Polar metabolites in human K562 cells grown in folate-replete medium

K562 is a human chronic myeloid leukemia cell line with erythroid features, often used to model red blood cell precursors. The cells were kept in RPMI medium with a high folic acid concentration (2,000 nM) and no added nucleoside. Washed cell pellets were extracted in cold methanol, and a targeted panel of polar metabolites was measured by HILIC LC-MS.

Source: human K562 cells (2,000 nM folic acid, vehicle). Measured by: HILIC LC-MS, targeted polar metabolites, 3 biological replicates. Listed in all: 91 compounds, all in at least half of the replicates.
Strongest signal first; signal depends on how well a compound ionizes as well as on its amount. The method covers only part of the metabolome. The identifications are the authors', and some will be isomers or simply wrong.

rank,metabolite
1,Phosphocholine
2,Glycerophosphocholine
3,Proline
4,Glutamine
5,Glutathione
6,Arginine
7,Leucine
8,Glutamic acid
9,Creatine
10,2-Hydroxyglutaric acid
11,Malic acid
12,Asparagine
13,Pantothenic acid
14,Citric acid
15,Methionine
16,Tyrosine
17,Threonine
18,NAD+
19,5'-Methylthioadenosine
20,ATP
21,Tryptophan
22,Pyridoxine
23,UTP
24,Nicotinamide
25,Phenylalanine
26,Glyceric acid
27,Aspartic acid
28,Carnitine
29,UDP-GlcNAc
30,Hydroxyproline or 5-Aminolevulinic acid
31,beta-Alanine
32,CAR 2:0
33,CAR 5:0
34,3-Methyl-2-oxopentanoic acid
35,Phosphocreatine
36,Fumaric acid
37,CAR 3:0
38,Glycine
39,Serine
40,Lysine
41,Taurine
42,2-Oxobutyric acid
43,Succinic acid
44,3-Phosphoglyceric acid
45,"Fructose 1,6-bisphosphate"
46,2-Oxoglutaric acid
47,Argininosuccinic acid
48,Lipoic acid
49,Alanine
50,CTP
51,N-Acetylaspartic acid
52,ADP
53,N-Formylmethionine
54,cis-Aconitic acid
55,"2,3-Bisphosphoglyceric acid"
56,Glucose 6-phosphate
57,CAR 4:0
58,Fructose 6-phosphate or Glucose 1-phosphate
59,Phosphoenolpyruvic acid
60,Glycerol 3-phosphate
61,6-Phosphogluconic acid
62,Pyruvic acid
63,Acetyl-CoA
64,Glycineamide ribonucleotide
65,IMP
66,NADP+
67,Dihydroxyacetone phosphate
68,S-Adenosylhomocysteine
69,Coenzyme A
70,N-Acetylmethionine
71,UDP
72,PRPP
73,Sedoheptulose 7-phosphate
74,AMP
75,Carbamoylaspartic acid
76,2-Hydroxybutyric acid
77,GDP
78,dATP
79,Hypotaurine
80,Phosphoethanolamine
81,Hypoxanthine
82,N-Acetylphenylalanine
83,Malonyl-CoA
84,dCTP
85,UMP
86,CDP-choline
87,Erythrose 4-phosphate
88,Quinolinic acid
89,Ribose 1-phosphate
90,Folic acid
91,Xanthosine

Choline headgroup metabolites lead the list, with phosphocholine and glycerophosphocholine first, followed by proline, glutamine and glutathione. Peak areas depend on how well each compound ionizes, so ranks between different molecules are only a rough guide to how much of each is present.